# Sus scrofa Aspartate--tRNA ligase, cytoplasmic (DARS1)

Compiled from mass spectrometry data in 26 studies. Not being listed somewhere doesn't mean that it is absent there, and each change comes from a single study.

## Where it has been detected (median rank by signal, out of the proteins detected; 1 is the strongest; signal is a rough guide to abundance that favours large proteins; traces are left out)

pituitary gland; no. 260 of 6400 (1 study)
pancreatic ductal organoids; no. 390 of 8300 (1 study)
airway leukocytes; no. 290 of 2400 (1 study)
endometrium; no. 440 of 5100 (1 study)
pancreas; no. 560 of 6500 (2 studies, 500 to 610)
anterior pituitary cells; no. 580 of 6400 (1 study)
granulosa cells; no. 430 of 3100 (1 study)
IPEC-J2 cells; no. 370 of 2000 (1 study)
caudate nucleus; no. 600 of 5100 (1 study)
kidney; no. 500 of 3300 (1 study)
longissimus dorsi muscle; no. 640 of 5100 (1 study)
cerebral cortex; no. 620 of 4600 (1 study)
IPEC-J2 cells (Sus scrofa with Salmonella enterica); no. 460 of 2100 (1 study)
lung upper lobe; no. 550 of 2900 (1 study)
liver; no. 620 of 3700 (2 studies, 580 to 670)
lung lower lobe; no. 580 of 3200 (1 study)
lung; no. 540 of 2800 (2 studies, 250 to 820)
skeletal muscle; no. 640 of 3000 (1 study)
lung; no. 840 of 4200 (2 studies, 380 to 1300)
breast; no. 700 of 2200 (1 study)
heart; no. 890 of 2400 (1 study)
artery; no. 920 of 2100 (1 study)
heart left ventricle; no. 1000 of 2400 (2 studies, 750 to 1300)
oocytes; no. 1200 of 1700 (1 study)

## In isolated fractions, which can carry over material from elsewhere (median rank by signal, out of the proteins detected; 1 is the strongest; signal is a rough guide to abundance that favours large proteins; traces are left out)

liver, cytosol; no. 310 of 1300 (1 study)
gastric parietal cells, tubulovesicles; no. 660 of 2400 (1 study)